Dsp1 – High mobility group protein DSP1, Drosophila melanogaster [Q24537]

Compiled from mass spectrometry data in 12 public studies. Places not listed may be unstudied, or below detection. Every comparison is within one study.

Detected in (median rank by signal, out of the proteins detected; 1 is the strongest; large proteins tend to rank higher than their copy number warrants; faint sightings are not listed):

• prepupa — rank 1400 of 6900 (1 study)
• S2 cells — rank 800 of 1400 (1 study)
• S2 cells (Drosophila melanogaster with Cricket paralysis virus) — rank 840 of 1400 (1 study)
• head — rank 1700 of 5300 (3 studies, 1300 to 2400)
• S2R+ cells — rank 1700 of 4200 (1 study)
• larva — rank 2500 of 5100 (2 studies, 2000 to 3000)
• whole body — rank 3000 of 4900 (2 studies, 2100 to 3800)

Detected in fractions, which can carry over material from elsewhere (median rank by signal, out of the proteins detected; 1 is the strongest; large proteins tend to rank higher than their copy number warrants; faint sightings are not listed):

• L2-4 cells, chromatin — rank 380 of 3400 (1 study)
• L2-4 cells, soluble nuclear extract — rank 510 of 3800 (1 study)
• embryo, nucleus — rank 510 of 3600 (1 study)
• L2-4 cells, cytoplasm — rank 990 of 3300 (1 study)

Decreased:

• dissected guts of adult female Drosophila melanogaster | P. entomophila infection (16 h) vs uninfected | 1.7× (n=5)

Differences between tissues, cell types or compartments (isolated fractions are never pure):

• Drosophila melanogaster | jump muscle vs flight muscle | 1.4× higher (n=2)